Chlorocebus sabaeus Ubiquitin protein ligase E3C (UBE3C) [A0A0D9R286]

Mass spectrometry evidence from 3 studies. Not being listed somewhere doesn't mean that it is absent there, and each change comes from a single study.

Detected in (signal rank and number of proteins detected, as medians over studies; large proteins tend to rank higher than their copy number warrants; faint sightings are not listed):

* Vero E6 cells	#2600 of 4000 (1 study)
* Vero E6 cells (Chlorocebus sabaeus with Severe acute respiratory syndrome coronavirus 2)	#2700 of 4300 (2 studies)
* COS-7 cells	#4100 of 7900 (1 study)